# groES (Co-chaperonin GroES), Helicobacter pylori

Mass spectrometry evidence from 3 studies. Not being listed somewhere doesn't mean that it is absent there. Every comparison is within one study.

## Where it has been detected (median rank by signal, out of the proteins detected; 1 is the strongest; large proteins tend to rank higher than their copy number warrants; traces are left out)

cultured cells [no. 12 of 1100 (3 studies, 4 to 36)]

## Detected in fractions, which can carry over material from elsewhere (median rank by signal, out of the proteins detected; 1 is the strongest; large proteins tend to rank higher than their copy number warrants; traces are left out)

cultured cells, shaving supernatant [no. 5 of 800 (1 study)]

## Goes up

luteolin (32 ug/ml, 24 h) vs DMSO [Helicobacter pylori ATCC 43504 cultures]: 1.7× (n=3)

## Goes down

trypsin shaving vs no trypsin, 10 min, unfixed cells [shaving supernatant of live Helicobacter pylori strain J99 cells]: 1.7× (n=4)
trypsin shaving vs no trypsin, 20 min, unfixed cells [shaving supernatant of live Helicobacter pylori strain J99 cells]: 2.1× (n=4)
trypsin shaving vs no trypsin, 30 min, unfixed cells [shaving supernatant of live Helicobacter pylori strain J99 cells]: 2.2× (n=4)